**luxS (S-ribosylhomocysteine lyase) in Helicobacter pylori**

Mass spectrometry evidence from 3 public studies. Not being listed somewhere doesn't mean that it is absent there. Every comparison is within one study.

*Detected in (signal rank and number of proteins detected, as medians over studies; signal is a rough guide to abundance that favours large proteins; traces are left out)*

cultured cells  no. 200 of 1100 (3 studies, 100 to 200)

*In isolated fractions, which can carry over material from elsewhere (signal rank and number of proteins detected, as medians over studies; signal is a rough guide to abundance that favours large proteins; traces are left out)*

cultured cells, shaving supernatant  no. 170 of 800 (1 study)

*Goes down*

trypsin shaving vs no trypsin, 10 min, unfixed cells, in shaving supernatant of live Helicobacter pylori strain J99 cells: 2.3-fold (n=4)
trypsin shaving vs no trypsin, 30 min, unfixed cells, in shaving supernatant of live Helicobacter pylori strain J99 cells: 2.4-fold (n=4)